**IGKV1D-12 Immunoglobulin kappa variable 1D-12, Homo sapiens**

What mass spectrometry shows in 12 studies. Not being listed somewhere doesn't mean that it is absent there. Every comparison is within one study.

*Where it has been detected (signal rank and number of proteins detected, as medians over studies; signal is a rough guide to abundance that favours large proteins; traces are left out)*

blood plasma (Homo sapiens with Severe acute respiratory syndrome coronavirus 2): rank 67 of 290 (1 study)
mural thrombus: rank 350 of 1700 (1 study)
sputum: rank 380 of 960 (1 study)
urine: rank 510 of 1300 (2 studies, 420 to 590)
cerebrospinal fluid: rank 540 of 1000 (2 studies, 410 to 680)
urinary bladder: rank 1200 of 4600 (1 study)
semen: rank 810 of 1800 (1 study)
colon submucosa/wall: rank 1100 of 3000 (1 study)
nasal secretions: rank 790 of 1400 (1 study)
liver: rank 3000 of 4900 (1 study)

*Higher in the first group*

urine of adult people | CKD stage 5 vs healthy controls | 2.2× (n=6)